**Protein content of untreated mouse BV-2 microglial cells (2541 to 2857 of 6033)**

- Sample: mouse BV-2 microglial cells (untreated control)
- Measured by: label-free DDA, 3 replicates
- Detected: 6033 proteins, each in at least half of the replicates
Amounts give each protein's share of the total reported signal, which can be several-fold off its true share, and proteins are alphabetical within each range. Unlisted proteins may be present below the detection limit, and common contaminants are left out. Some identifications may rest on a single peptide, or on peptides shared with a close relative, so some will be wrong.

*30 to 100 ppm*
gene,accession
2010300C02Rik,E9Q3M9
Abcb7,Q61102
Abcf3,Q8K268
Abi1,Q8CBW3
Acad12,D3Z7X0
Acot2,Q9QYR9
Actr5,Q80US4
Adar,Q99MU3
Akr1e2,Q9DCT1
Aldh16a1,A0A1B0GSU0
Ankrd13a,Q80UP5
Ankrd28,Q505D1
Ap2s1,P62743
Arln,Q99M08
Atl2,Q6PA06
Atp13a1,Q9EPE9
Atxn3,Q9CVD2
Babam2,Q8K3W0
Baz1b,Q9Z277
Bbc3,Q99ML1
Bcas2,Q9D287
Bccip,Q9CWI3
Birc6,S4R1L5
Brd4,Q9ESU6
Bud13,Q8R149
Bud23,Q9CY21
Camk2g,Q923T9
Capn2,O08529
Ccdc59,Q8R2N0
Ccnk,O88874
Cd180,Q62192
Cd44,P15379
Cd74,P04441
Cdc40,Q9DC48
Cers6,Q8C172
Cetn2,Q9R1K9
Cggbp1,Q8BHG9
Champ1,Q8K327
Chrac1,Q9JKP8
Cldnd1,Q9CQX5
Cnot7,Q60809
Coa7,Q921H9
Commd2,Q8BXC6
Cox15,Q8BJ03
Cpne3,Q8BT60
Cpped1,Q8BFS6
Creg1,O88668
Ctnnb1,Q02248
Cyp20a1,Q8BKE6
Ddx10,Q80Y44
Ddx52,Q8K301
Dna2,Q6ZQJ5
Dnajb6,O54946
Dok3,Q9QZK7
Dph7,Q9CYU6
Dpy19l1,A6X919
Dtd1,Q9DD18
Dynlt1,P51807
Ecel1,Q9JMI0
Ech1,O35459
Eed,Q921E6
Eif2ak2,Q03963
Ell,O08856
Elovl5,Q8BHI7
Elp2,Q91WG4
Emc3,Q99KI3
Emc4,Q9CZX9
Emsy,Q8BMB0
Eps15l1,Q60902
Erlin1,Q91X78
Ermp1,Q3UVK0
Esyt2,Q3TZZ7
Exoc3,Q6KAR6
Faf2,Q3TDN2
Fam241a,Q9CZL2
Fam32a,Q9CR80
Fastkd2,Q922E6
Fastkd5,A0A0R4J291
Fcgr1,P26151
Fli1,P26323
Flot2,Q60634
Frrs1,A0A0G2JFP4
Fto,Q8BGW1
Fyttd1,Q91Z49
Gatd3,Q9D172
Gbf1,Q6DFZ1
Gga1,Q8R0H9
Gins4,Q99LZ3
Gnai3,Q9DC51
Gnpda2,Q9CRC9
Golga5,Q9QYE6
Gpatch4,Q3TFK5
Gpt2,Q8BGT5
Gsk3b,E9QAQ5
Gtf2a1,Q99PM3
Gtf3c4,Q8BMQ2
Hax1,O35387
Hdgfl2,Q3UMU9
Hirip3,Q8BLH7
Hmmr,Q00547
Hspb7,P35385
Hspbap1,Q8BK58
Iah1,Q9DB29
Ifi30,Q9ESY9
Ifrd1,P19182
Ik,Q9Z1M8
Il6st,Q00560
Ilkap,Q8R0F6
Incenp,Q9WU62
Irf2bpl,Q8K3X4
Isg20l2,Q3U1G5
Ist1,Q9CX00
Itgam,E9Q5K8
Kctd12,Q6WVG3
Kidins220,A0A1Y7VME9
Kif14,L0N7N1
Klhl18,E9Q4F2
Knstrn,Q9D9Z1
Lancl1,O89112
Larp7,Q05CL8
Lcp2,Q60787
Limd2,Q8BGB5
Lims1,Q99JW4
Llph,Q9D945
Lnpk,Q7TQ95
Lrch3,Q8BVU0
Lrp1,Q91ZX7
Lrrc40,Q9CRC8
Lypla2,Q9WTL7
Macroh2a2,Q8CCK0
Man2a1,P27046
Maoa,Q64133
Mapk9,Q9WTU6
Marcksl1,P28667
Mavs,Q8VCF0
Mbip,Q99LQ1
Mbnl2,Q8C181
Mcmbp,Q8R3C0
Mettl1,Q9Z120
Mfsd10,Q9D2V8
Mien1,Q9CQ86
Mis18bp1,Q80WQ8
Mkln1,O89050
Morf4l1,A0A087WQB0
Mpc2,Q9D023
Mpst,Q99J99
Mrpl14,Q9D1I6
Mrpl19,Q9D338
Mrpl23,O35972
Mrpl4,Q9DCU6
Mrpl43,Q5RL20
Mrpl47,Q8K2Y7
Mrpl49,Q9CQ40
Mrpl50,Q8VDT9
Mrpl57,Q9CQF8
Mrps18c,Q8R2L5
Mrps2,Q924T2
Mrps21,P58059
Mrps30,Q9D0G0
Myd88,P22366
Myo1g,Q5SUA5
Naa40,Q8VE10
Nae1,Q8VBW6
Napg,Q9CWZ7
Nars2,Q8BGV0
Nav1,Q8CH77
Ncaph,Q8C156
Ndc1,Q8VCB1
Ndrg3,Q9QYF9
Ndufa7,Q9Z1P6
Ndufab1,Q9CR21
Ndufc2,Q9CQ54
Nfs1,Q9Z1J3
Nisch,Q80TM9
Nmt2,O70311
Nol6,Q8R5K4
Nop53,Q8BK35
Nosip,Q9D6T0
Nqo2,Q9JI75
Ntmt1,Q8R2U4
Nubp1,Q9R060
Nudt16l1,Q8VHN8
Nup210,Q9QY81
Orc6,Q66JV6
Otud4,B2RRE7
P10404,P10404
Pacc1,Q9D771
Pacs1,Q8K212
Pex14,Q9R0A0
Pfdn6,Q03958
Pfkm,P47857
Pih1d1,Q9CQJ2
Pitpnb,P53811
Pld4,Q8BG07
Plxnb2,B2RXS4
Pmvk,Q9D1G2
Pola1,P33609
Pola2,P33611
Polr1a,O35134
Polr1d,P97304
Polr1f,Q78WZ7
Polr3a,B2RXC6
Ppfibp1,Q8C8U0
Ppme1,Q8BVQ5
Ppp2r5a,Q6PD03
Ppp6r2,Q8R3Q2
Ppp6r3,Q922D4
Prkaca,P05132
Prkag1,O54950
Prorsd1,Q9D820
Prpf38a,Q4FK66
Prpf4,Q9DAW6
Prpsap1,B1AT82
Prrc1,Q3UPH1
Prrc2a,Q7TSC1
Ptpn23,Q6PB44
Pym1,Q8CHP5
Rap2b,P61226
Raver1,Q9CW46
Rbm10,Q99KG3
Rbm12,Q8R4X3
Rbm38,Q62176
Rbm45,Q8BHN5
Rcn2,Q8BP92
Rere,Q80TZ9
Rgs10,Q9CQE5
Rif1,Q6PR54
Riok2,Q9CQS5
Rnaseh2b,Q80ZV0
Rnf220,Q9D4L6
Rpf1,Q7TND5
Rprd2,Q6NXI6
Rps6kb1,Q8BSK8
Rtp4,Q9ER80
Rufy1,Q8BIJ7
Saal1,Q9D2C2
Sash3,Q8K352
Scamp1,Q8K021
Scamp2,A0A1L1SUU4
Scamp4,Q9JKV5
Sco2,Q8VCL2
Sdhd,Q9CXV1
Sec22b,O08547
Seh1l,Q8R2U0
Selenbp1,P17563
Setd3,Q91WC0
Sigmar1,O55242
Sin3a,Q60520
Slc29a1,Q9JIM1
Slc35f6,Q8VE96
Slc39a7,Q31125
Slc7a6,Q8BGK6
Smap1,Q91VZ6
Sms,P97355
Spi1,P17433
Spryd7,Q3TFQ1
Sptlc1,O35704
Stam2,O88811
Stap1,Q9JM90
Stk4,Q9JI11
Strn3,Q9ERG2
Stub1,Q9WUD1
Stx12,Q9ER00
Stx8,O88983
Supv3l1,Q80YD1
Tank,P70347
Tbc1d15,Q9CXF4
Tbl1xr1,Q8BHJ5
Tcf25,Q8R3L2
Tex10,Q3URQ0
Tfip11,Q9ERA6
Tgif1,P70284
Thoc2,B1AZI6
Thoc3,Q8VE80
Tle3,Q08122
Tln2,A0A1L1SQ51
Tmem106b,Q80X71
Tmem126a,Q9D8Y1
Tmem165,P52875
Tmem97,Q8VD00
Tnpo2,E9PV58
Tom1l2,Q5SRX1
Tox4,Q8BU11
Tra2a,Q6PFR5
Tram1,Q91V04
Trmt1,Q3TX08
Trub1,Q8C0D0
Tspo,P50637
Ttf2,Q5NC05
Ttyh2,Q3TH73
Uba3,Q8C878
Ube3a,O08759
Ubl4a,P21126
Ubl7,Q91W67
Ubqln1,Q8R317
Ubqln2,Q9QZM0
Ubr4,A2AN08
Ubxn7,G5E8R8
Uqcc2,Q9CQY6
Usp15,Q8R5H1
Usp4,P35123
Usp48,Q3V0C5
Vamp4,O70480
Vbp1,P61759
Washc1,Q8VDD8
Wbp11,Q923D5
Wdr33,Q8K4P0
Wdr4,Q9EP82
Xpo4,Q9ESJ0
Xrcc1,Q60596
Zbtb8os,Q505B7
Zc3h11a,Q6NZF1
Zfp36l2,P23949
Zfp930,A0A1D5RM15
Znf609,Q8BZ47
Zwilch,G3X9Z0
Zyx,Q62523